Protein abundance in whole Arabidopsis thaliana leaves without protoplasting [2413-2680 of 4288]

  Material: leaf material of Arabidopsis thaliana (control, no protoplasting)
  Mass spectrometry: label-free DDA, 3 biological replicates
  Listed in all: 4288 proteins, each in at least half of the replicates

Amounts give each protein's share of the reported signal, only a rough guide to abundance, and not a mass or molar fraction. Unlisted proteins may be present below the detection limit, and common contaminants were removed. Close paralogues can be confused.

| rank | symbol | description | abundance (ppm) |
| --- | --- | --- | --- |
| 2413 | At2g45990 | unknown protein | 28 |
| 2414 | AT1G51805.1 | Leucine-rich repeat protein kinase family protein | 28 |
| 2415 | At1g32220 | Uncharacterized protein At1g32220, chloroplastic | 28 |
| 2416 | RPL14A | Large ribosomal subunit protein eL14z | 28 |
| 2417 | At5g37475 | Translation initiation factor eIF3 subunit | 28 |
| 2418 | ARPN | Basic blue protein | 28 |
| 2419 | At5g66550 | Maf-like protein | 28 |
| 2420 | At2g44920 | Thylakoid lumenal 15 kDa protein 1, chloroplastic | 28 |
| 2421 | NUDT26 | Nudix hydrolase 26, chloroplastic | 28 |
| 2422 | PIFI | Protein POST-ILLUMINATION CHLOROPHYLL FLUORESCENCE INCREASE, chloroplastic | 28 |
| 2423 | SNF4 | Sucrose nonfermenting 4-like protein | 28 |
| 2424 | CCR4-1 | Carbon catabolite repressor protein 4 homolog 1 | 28 |
| 2425 | APP1 | Aminopeptidase P1 | 28 |
| 2426 | SARD4 | Protein SAR DEFICIENT 4 | 28 |
| 2427 | At3g46100 | Histidine--tRNA ligase, chloroplastic/mitochondrial | 28 |
| 2428 | SEC221 | 25.3 kDa vesicle transport protein SEC22-1 | 28 |
| 2429 | FPP4 | Filament-like plant protein 4 | 28 |
| 2430 | TIC100 | Protein TIC 100 | 28 |
| 2431 | AT4G29520.1 | LOCATED IN: endoplasmic reticulum, plasma membrane | 28 |
| 2432 | At5g58300 | Probable inactive receptor kinase At5g58300 | 28 |
| 2433 | RPL3B | Large ribosomal subunit protein uL3m | 28 |
| 2434 | GLUTRBP | Glutamyl-tRNA reductase-binding protein, chloroplastic | 27 |
| 2435 | SUN1 | SUN domain-containing protein 1 | 27 |
| 2436 | AT4G10060.1 | Beta-glucosidase, GBA2 type family protein | 27 |
| 2437 | ATO | Splicing factor SF3a60 homolog | 27 |
| 2438 | AGD6 | Probable ADP-ribosylation factor GTPase-activating protein AGD6 | 27 |
| 2439 | NHL3 | NDR1/HIN1-like protein 3 | 27 |
| 2440 | At5g58490 | NAD(P)-binding Rossmann-fold superfamily protein | 27 |
| 2441 | SAC7 | Phosphoinositide phosphatase SAC7 | 27 |
| 2442 | B3GALT12 | Probable beta-1,3-galactosyltransferase 12 | 27 |
| 2443 | ABCG42 | ABC transporter G family member 42 | 27 |
| 2444 | At2g40730 | Protein kinase family protein with ARM repeat domain | 27 |
| 2445 | EXPA13 | Expansin-A13 | 27 |
| 2446 | CLPX1 | CLP protease regulatory subunit CLPX1, mitochondrial | 27 |
| 2447 | LOX6 | Lipoxygenase 6, chloroplastic | 27 |
| 2448 | VRN1 | B3 domain-containing transcription factor VRN1 | 27 |
| 2449 | HCAR | 7-hydroxymethyl chlorophyll a reductase, chloroplastic | 27 |
| 2450 | At4g16180 | unknown protein | 27 |
| 2451 | RH35 | DEAD-box ATP-dependent RNA helicase 35 | 27 |
| 2452 | At5g09770 | Ribosomal protein L17 family protein | 27 |
| 2453 | At1g03440 | Leucine-rich repeat (LRR) family protein | 27 |
| 2454 | TUBA1 | Tubulin alpha-1 chain | 27 |
| 2455 | RH12 | DEAD-box ATP-dependent RNA helicase 12 | 27 |
| 2456 | At1g73620 | Pathogenesis-related thaumatin superfamily protein | 27 |
| 2457 | AT5G23760.1 | Copper transport protein family | 27 |
| 2458 | ISS1 | Aromatic aminotransferase ISS1 | 27 |
| 2459 | At1g77480 | Eukaryotic aspartyl protease family protein | 27 |
| 2460 | At5g40020 | Pathogenesis-related thaumatin superfamily protein | 27 |
| 2461 | At2g39960 | Signal peptidase complex subunit 2 | 27 |
| 2462 | ndhH | NAD(P)H-quinone oxidoreductase subunit H, chloroplastic | 27 |
| 2463 | At3g14920 | Peptide-N4-(N-acetyl-beta-glucosaminyl)asparagine amidase A protein | 27 |
| 2464 | At1g13690 | (thale cress) hypothetical protein | 27 |
| 2465 | PTP1 | Protein-tyrosine-phosphatase PTP1 | 27 |
| 2466 | GPT1 | Glucose-6-phosphate/phosphate translocator 1, chloroplastic | 27 |
| 2467 | OEP80 | Outer envelope protein 80, chloroplastic | 27 |
| 2468 | At5g11900 | Translation initiation factor SUI1 family protein | 27 |
| 2469 | At3g53100 | GDSL esterase/lipase At3g53100 | 27 |
| 2470 | ARL8B | ADP-ribosylation factor-like protein 8b | 26 |
| 2471 | NPC6 | Non-specific phospholipase C6 | 26 |
| 2472 | At1g18060 | unknown protein | 26 |
| 2473 | At2g45060 | Alanine-tRNA ligase | 26 |
| 2474 | FTSH8 | ATP-dependent zinc metalloprotease FTSH 8, chloroplastic | 26 |
| 2475 | At1g26550 | FKBP-like peptidyl-prolyl cis-trans isomerase family protein | 26 |
| 2476 | WPP2 | WPP domain-containing protein 2 | 26 |
| 2477 | At3g20680 | Domain of unknown function (DUF1995) | 26 |
| 2478 | NUP50A | Nuclear pore complex protein NUP50A | 26 |
| 2479 | BIP2 | Heat shock 70 kDa protein BIP2 | 26 |
| 2480 | PP2AA1 | Serine/threonine-protein phosphatase 2A 65 kDa regulatory subunit A alpha isoform | 26 |
| 2481 | FAB2 | Stearoyl-[acyl-carrier-protein] 9-desaturase 7, chloroplastic | 26 |
| 2482 | VPS2.1 | Vacuolar protein sorting-associated protein 2 homolog 1 | 26 |
| 2483 | At2g37230 | Large ribosomal subunit protein mL102 (rPPR5) | 26 |
| 2484 | XPO1 | Protein EXPORTIN 1A | 26 |
| 2485 | HOS1 | E3 ubiquitin-protein ligase HOS1 | 26 |
| 2486 | RPS29A | Small ribosomal subunit protein uS14z/uS14y/uS14x | 26 |
| 2487 | GBSS1 | Granule-bound starch synthase 1, chloroplastic/amyloplastic | 26 |
| 2488 | EIF2A | Eukaryotic translation initiation factor 2 subunit alpha | 26 |
| 2489 | HDT1 | Histone deacetylase HDT1 | 26 |
| 2490 | At3g15590 | Pentatricopeptide repeat-containing protein At3g15590, mitochondrial | 26 |
| 2491 | PPD5 | PsbP domain-containing protein 5, chloroplastic | 26 |
| 2492 | HIPP06 | Heavy metal-associated isoprenylated plant protein 6 | 26 |
| 2493 | At1g16790 | ribosomal protein-related | 26 |
| 2494 | PDS5A | Sister chromatid cohesion protein PDS5 homolog A | 26 |
| 2495 | HP30-1 | Chloroplastic import inner membrane translocase subunit HP30-1 | 26 |
| 2496 | CASP | Protein CASP | 26 |
| 2497 | At1g10580 | Transducin/WD40 repeat-like superfamily protein | 26 |
| 2498 | RPL32B | Large ribosomal subunit protein eL32y | 26 |
| 2499 | RBG8 | Glycine-rich RNA-binding protein 8 | 26 |
| 2500 | At3g07810 | RNA-binding (RRM/RBD/RNP motifs) family protein | 26 |
| 2501 | NLP2 | Deaminated glutathione amidase, chloroplastic/cytosolic | 26 |
| 2502 | HCC1 | Protein SCO1 homolog 1, mitochondrial | 26 |
| 2503 | NAP1;3 | Nucleosome assembly protein 1;3 | 26 |
| 2504 | At1g72910 | Toll-Interleukin-Resistance (TIR) domain-containing protein | 26 |
| 2505 | AK2 | Aspartokinase 2, chloroplastic | 26 |
| 2506 | ABCG22 | ABC transporter G family member 22 | 26 |
| 2507 | VIP1 | Inositol hexakisphosphate and diphosphoinositol-pentakisphosphate kinase VIP1 | 26 |
| 2508 | SRK2E | Serine/threonine-protein kinase SRK2E | 25 |
| 2509 | GC5 | Golgin candidate 5 | 25 |
| 2510 | AT3G52230.1 | unknown protein | 25 |
| 2511 | UCRQ-1 | Cytochrome b-c1 complex subunit 8-1, mitochondrial | 25 |
| 2512 | AT5G65760.1 | Serine carboxypeptidase S28 family protein | 25 |
| 2513 | At5g19860 | Protein of unknown function, DUF538 | 25 |
| 2514 | ARP2 | Large ribosomal subunit protein uL3y | 25 |
| 2515 | HCF164 | Thioredoxin-like protein HCF164, chloroplastic | 25 |
| 2516 | At2g02160 | Zinc finger CCCH domain-containing protein 17 | 25 |
| 2517 | SS4 | Probable starch synthase 4, chloroplastic/amyloplastic | 25 |
| 2518 | FIP37 | FKBP12-interacting protein of 37 kDa | 25 |
| 2519 | UCH3 | Ubiquitin carboxyl-terminal hydrolase 3 | 25 |
| 2520 | ALDH10A9 | Aminoaldehyde dehydrogenase ALDH10A9, peroxisomal | 25 |
| 2521 | PME12 | Probable pectinesterase/pectinesterase inhibitor 12 | 25 |
| 2522 | At2g15320 | Leucine-rich repeat (LRR) family protein | 25 |
| 2523 | At5g13200 | GEM-like protein 5 | 25 |
| 2524 | CLPC2 | Chaperone protein ClpC2, chloroplastic | 25 |
| 2525 | FLAP1 | FLUCTUATING-LIGHT-ACCLIMATION protein 1, chloroplastic | 25 |
| 2526 | GYRA | DNA gyrase subunit A, chloroplastic/mitochondrial | 25 |
| 2527 | At5g22390 | Protein of unknown function (DUF3049) | 25 |
| 2528 | GYRBM | DNA gyrase subunit B, mitochondrial | 25 |
| 2529 | BDX | Protein BIIDXI | 25 |
| 2530 | RPN9A | 26S proteasome non-ATPase regulatory subunit 13 homolog A | 25 |
| 2531 | OVA3 | Glutamate--tRNA ligase, chloroplastic/mitochondrial | 25 |
| 2532 | NMT1 | Glycylpeptide N-tetradecanoyltransferase 1 | 25 |
| 2533 | G6PD2 | Glucose-6-phosphate 1-dehydrogenase 2, chloroplastic | 25 |
| 2534 | At4g24330 | Protein of unknown function (DUF1682) | 25 |
| 2535 | AT3G59820.2 | LETM1-like protein | 25 |
| 2536 | BGLU18 | Beta-D-glucopyranosyl abscisate beta-glucosidase | 25 |
| 2537 | At5g19110 | Eukaryotic aspartyl protease family protein | 25 |
| 2538 | At4g17260 | Lactate/malate dehydrogenase family protein | 25 |
| 2539 | TMN1 | Transmembrane 9 superfamily member 1 | 25 |
| 2540 | HISN8 | Histidinol dehydrogenase, chloroplastic | 25 |
| 2541 | MES16 | pFDCC methylesterase MES16 | 25 |
| 2542 | At4g03200 | catalytics | 25 |
| 2543 | MIK2 | MDIS1-interacting receptor like kinase 2 | 25 |
| 2544 | At3g53180 | glutamate-ammonia ligases | 25 |
| 2545 | At1g10590 | Nucleic acid-binding, OB-fold-like protein | 25 |
| 2546 | JAL34 | Jacalin-related lectin 34 | 25 |
| 2547 | GC1 | Epimerase family protein SDR39U1 homolog, chloroplastic | 25 |
| 2548 | ABA2 | Xanthoxin dehydrogenase | 25 |
| 2549 | TFCB | Tubulin-folding cofactor B | 24 |
| 2550 | At3g02900 | unknown protein | 24 |
| 2551 | At5g50150 | Protein of Unknown Function (DUF239) | 24 |
| 2552 | CYP21-4 | Peptidyl-prolyl cis-trans isomerase CYP21-4 | 24 |
| 2553 | LSMT-L | [Fructose-bisphosphate aldolase]-lysine N-methyltransferase, chloroplastic | 24 |
| 2554 | At5g41770 | crooked neck protein, putative / cell cycle protein, putative | 24 |
| 2555 | SH3P2 | SH3 domain-containing protein 2 | 24 |
| 2556 | At3g15020 | Malate dehydrogenase 2, mitochondrial | 24 |
| 2557 | PEX22 | Peroxisome biogenesis protein 22 | 24 |
| 2558 | At5g18460 | Protein of Unknown Function (DUF239) | 24 |
| 2559 | COX5B-2 | Cytochrome c oxidase subunit 5b-2, mitochondrial | 24 |
| 2560 | At2g26340 | unknown protein | 24 |
| 2561 | XI-K | Myosin-17 | 24 |
| 2562 | FER | Receptor-like protein kinase FERONIA | 24 |
| 2563 | 4CLL7 | 4-coumarate--CoA ligase-like 7 | 24 |
| 2564 | ADT2 | Arogenate dehydratase/prephenate dehydratase 2, chloroplastic | 24 |
| 2565 | At3g07670 | Rubisco methyltransferase family protein | 24 |
| 2566 | At5g49555 | FAD/NAD(P)-binding oxidoreductase family protein | 24 |
| 2567 | At5g02740 | Ribosomal protein S24e family protein | 24 |
| 2568 | ALDH7B4 | Aldehyde dehydrogenase family 7 member B4 | 24 |
| 2569 | HIPP34 | Heavy metal-associated isoprenylated plant protein 34 | 24 |
| 2570 | TMN2 | Transmembrane 9 superfamily member 2 | 24 |
| 2571 | AAE15 | Long-chain-fatty-acid--[acyl-carrier-protein] ligase AEE15, chloroplastic | 24 |
| 2572 | ndhS | NAD(P)H-quinone oxidoreductase subunit S, chloroplastic | 24 |
| 2573 | NAPRT1 | Nicotinate phosphoribosyltransferase 1 | 24 |
| 2574 | BETAB-AD | Beta-adaptin-like protein B | 24 |
| 2575 | ENDO1 | Endonuclease 1 | 24 |
| 2576 | At1g52320 | unknown protein | 24 |
| 2577 | COG2 | Conserved oligomeric Golgi complex subunit 2 | 24 |
| 2578 | PTAC14 | Protein PLASTID TRANSCRIPTIONALLY ACTIVE 14 | 24 |
| 2579 | RGTA1 | Geranylgeranyl transferase type-2 subunit alpha 1 | 24 |
| 2580 | AT1G19740.1 | ATP-dependent protease La (LON) domain protein | 24 |
| 2581 | CXE4 | Probable carboxylesterase 4, mitochondrial | 24 |
| 2582 | At4g08520 | Coatomer subunit zeta-3 | 24 |
| 2583 | CUL3A | Cullin-3A | 23 |
| 2584 | DHNAT1 | 1,4-dihydroxy-2-naphthoyl-CoA thioesterase 1 | 23 |
| 2585 | SPT16 | FACT complex subunit SPT16 | 23 |
| 2586 | BSL3 | Serine/threonine-protein phosphatase BSL3 | 23 |
| 2587 | FLA17 | Fasciclin-like arabinogalactan protein 17 | 23 |
| 2588 | At2g16940 | Splicing factor, CC1-like | 23 |
| 2589 | PAE9 | Pectin acetylesterase 9 | 23 |
| 2590 | At1g06650 | 1-aminocyclopropane-1-carboxylate oxidase homolog 3 | 23 |
| 2591 | VIP6 | Protein CTR9 homolog | 23 |
| 2592 | CPSF73-I | Cleavage and polyadenylation specificity factor subunit 3-I | 23 |
| 2593 | OEP64 | Outer envelope protein 64, chloroplastic | 23 |
| 2594 | At2g39795 | Uncharacterized protein At2g39795, mitochondrial | 23 |
| 2595 | AT1G53165.3 | Protein kinase superfamily protein | 23 |
| 2596 | At4g39280 | Phenylalanine--tRNA ligase alpha subunit, cytoplasmic | 23 |
| 2597 | ALDH3I1 | Aldehyde dehydrogenase family 3 member I1, chloroplastic | 23 |
| 2598 | At1g50570 | Calcium-dependent lipid-binding (CaLB domain) family protein | 23 |
| 2599 | TPR4 | Topless-related protein 4 | 23 |
| 2600 | At4g28300 | Protein of unknown function (DUF1421) | 23 |
| 2601 | PDF1B | Peptide deformylase 1B, chloroplastic/mitochondrial | 23 |
| 2602 | At2g15860 | unknown protein | 23 |
| 2603 | At1g70550 | Protein of Unknown Function (DUF239) | 23 |
| 2604 | TS2 | Threonine synthase 2, chloroplastic | 23 |
| 2605 | FTSH4 | ATP-dependent zinc metalloprotease FTSH 4, mitochondrial | 23 |
| 2606 | EXO70A1 | Exocyst complex component EXO70A1 | 23 |
| 2607 | LSM7 | Sm-like protein LSM7 | 23 |
| 2608 | At1g26460 | Pentatricopeptide repeat-containing protein At1g26460, mitochondrial | 23 |
| 2609 | At2g25670 | BEST Arabidopsis thaliana protein match is: copper ion binding (TAIR:AT4G32610.1) | 23 |
| 2610 | ndhM | NAD(P)H-quinone oxidoreductase subunit M, chloroplastic | 23 |
| 2611 | NSP1 | Thiohydroximate-O-sulfate sulfur/sulfate-lyase (nitrile-forming) NSP1 | 23 |
| 2612 | At3g63260 | Protein kinase superfamily protein | 23 |
| 2613 | At1g54290 | Protein translation factor SUI1 homolog 2 | 23 |
| 2614 | FATA2 | Oleoyl-acyl carrier protein thioesterase 2, chloroplastic | 23 |
| 2615 | RRP5 | rRNA biogenesis protein RRP5 | 23 |
| 2616 | RAD52-2 | DNA repair RAD52-like protein 2, chloroplastic | 23 |
| 2617 | At5g42570 | B-cell receptor-associated 31-like | 23 |
| 2618 | At1g22330 | RNA-binding (RRM/RBD/RNP motifs) family protein | 22 |
| 2619 | TPLATE | Protein TPLATE | 22 |
| 2620 | BCAT1 | Branched-chain-amino-acid aminotransferase 1, mitochondrial | 22 |
| 2621 | AT3G05000.1 | Transport protein particle (TRAPP) component | 22 |
| 2622 | At2g36410 | Family of unknown function (DUF662) | 22 |
| 2623 | At1g33810 | unknown protein | 22 |
| 2624 | RABB1B | Ras-related protein RABB1b | 22 |
| 2625 | SERK2 | Somatic embryogenesis receptor kinase 2 | 22 |
| 2626 | CALS9 | Callose synthase 9 | 22 |
| 2627 | FAD6 | Omega-6 fatty acid desaturase, chloroplastic | 22 |
| 2628 | At2g17695 | UPF0548 protein At2g17695 | 22 |
| 2629 | At2g24580 | Probable sarcosine oxidase | 22 |
| 2630 | CML12 | Calmodulin-like protein 12 | 22 |
| 2631 | SBT2.3 | Subtilisin-like protease SBT2.3 | 22 |
| 2632 | NOP5-2 | Probable nucleolar protein 5-2 | 22 |
| 2633 | At2g32600 | hydroxyproline-rich glycoprotein family protein | 22 |
| 2634 | At1g55980 | FAD/NAD(P)-binding oxidoreductase family protein | 22 |
| 2635 | At4g30620 | Nucleoid-associated protein At4g30620, chloroplastic | 22 |
| 2636 | At1g49140 | NADH dehydrogenase [ubiquinone] 1 beta subcomplex subunit 10-A | 22 |
| 2637 | YMF19 | ATP synthase protein YMF19 | 22 |
| 2638 | PUX5 | Plant UBX domain-containing protein 5 | 22 |
| 2639 | CYP19-2 | Peptidyl-prolyl cis-trans isomerase CYP19-2 | 22 |
| 2640 | TGD2 | Protein TRIGALACTOSYLDIACYLGLYCEROL 2, chloroplastic | 22 |
| 2641 | RGGA | RGG repeats nuclear RNA binding protein A | 22 |
| 2642 | At4g02290 | Endoglucanase 17 | 22 |
| 2643 | FACE1 | CAAX prenyl protease 1 homolog | 22 |
| 2644 | VPS53 | Vacuolar protein sorting-associated protein 53 A | 22 |
| 2645 | RPP2D | Large ribosomal subunit protein P2w | 22 |
| 2646 | FAO3 | Long-chain-alcohol oxidase FAO3 | 22 |
| 2647 | SMD3A | Small nuclear ribonucleoprotein SmD3a | 22 |
| 2648 | AHASS2 | Acetolactate synthase small subunit 2, chloroplastic | 22 |
| 2649 | At2g41250 | Haloacid dehalogenase-like hydrolase (HAD) superfamily protein | 22 |
| 2650 | RHM3 | Trifunctional UDP-glucose 4,6-dehydratase/UDP-4-keto-6-deoxy-D-glucose 3,5-epimerase/UDP-4-keto-L-rhamnose-reductase RHM3 | 22 |
| 2651 | ycf4 | Photosystem I assembly protein Ycf4 | 22 |
| 2652 | At1g69250 | Nuclear transport factor 2 (NTF2) family protein with RNA binding (RRM-RBD-RNP motifs) domain | 22 |
| 2653 | AT5G63620.1 | GroES-like zinc-binding alcohol dehydrogenase family protein | 22 |
| 2654 | At4g32605 | Mitochondrial glycoprotein family protein | 22 |
| 2655 | PGR5 | Protein PROTON GRADIENT REGULATION 5, chloroplastic | 22 |
| 2656 | TUBG1 | Tubulin gamma-1 chain | 22 |
| 2657 | At3g46220 | E3 UFM1-protein ligase 1 homolog | 22 |
| 2658 | PFD3 | Prefoldin subunit 3 | 22 |
| 2659 | CRR41 | Protein CHLORORESPIRATORY REDUCTION 41, chloroplastic | 22 |
| 2660 | RBP47B | Polyadenylate-binding protein RBP47B | 22 |
| 2661 | MOS11 | Protein MODIFIER OF SNC1 11 | 22 |
| 2662 | rpoC1 | DNA-directed RNA polymerase subunit beta' | 22 |
| 2663 | HIT4 | Protein HEAT INTOLERANT 4 | 22 |
| 2664 | At5g24460 | unknown protein | 22 |
| 2665 | PEX4 | Protein PEROXIN-4 | 22 |
| 2666 | At1g20760 | Calcium-binding EF hand family protein | 21 |
| 2667 | LTPG6 | Non-specific lipid transfer protein GPI-anchored 6 | 21 |
| 2668 | GRXS12 | Monothiol glutaredoxin-S12, chloroplastic | 21 |
| 2669 | CSN6A | COP9 signalosome complex subunit 6a | 21 |
| 2670 | XI-2 | Myosin-6 | 21 |
| 2671 | SH3P3 | SH3 domain-containing protein 3 | 21 |
| 2672 | ETFB | Electron transfer flavoprotein subunit beta, mitochondrial | 21 |
| 2673 | RLP51 | Receptor-like protein 51 | 21 |
| 2674 | MSR2 | Protein MANNAN SYNTHESIS-RELATED 2 | 21 |
| 2675 | At2g22425 | Signal peptidase complex subunit 1 | 21 |
| 2676 | At1g55450 | S-adenosyl-L-methionine-dependent methyltransferases superfamily protein | 21 |
| 2677 | XTH17 | Probable xyloglucan endotransglucosylase/hydrolase protein 17 | 21 |
| 2678 | At4g28480 | DNAJ heat shock family protein | 21 |
| 2679 | At1g75210 | HAD-superfamily hydrolase, subfamily IG, 5'-nucleotidase | 21 |
| 2680 | At3g18390 | CRS1 / YhbY (CRM) domain-containing protein | 21 |